== Escherichia coli Uncharacterized fimbrial-like protein YehD (yehD) ==

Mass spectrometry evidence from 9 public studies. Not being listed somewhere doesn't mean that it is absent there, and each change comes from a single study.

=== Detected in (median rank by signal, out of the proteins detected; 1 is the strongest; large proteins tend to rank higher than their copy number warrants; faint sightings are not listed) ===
cultured cells	rank 1400 of 2500 (5 studies, 710 to 1800)
biofilm	rank 1400 of 2400 (1 study)

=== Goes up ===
Escherichia coli MG1655 cells grown in LB | dnaKJ deletion vs wild type | 1.7× (n=2)
Escherichia coli K-12 MG1655 cells in late stationary phase LB culture | tsp deletion vs wild type | 4.8× (n=3)

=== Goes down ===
soluble fraction of E. coli delta metC cells grown in minimal medium to stationary phase | Resc4 expression vs natural metC expression | quantified only in metC soluble (n=3)